## Neurospora crassa NCU03038 (40S ribosomal protein S13)

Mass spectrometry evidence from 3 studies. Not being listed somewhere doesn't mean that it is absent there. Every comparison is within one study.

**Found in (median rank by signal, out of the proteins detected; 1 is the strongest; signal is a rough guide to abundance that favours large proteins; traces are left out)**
* cultured cells; rank 170 of 3200 (2 studies, 65 to 280)
* mycelium; rank 610 of 3600 (1 study)
* conidia; rank 620 of 3600 (1 study)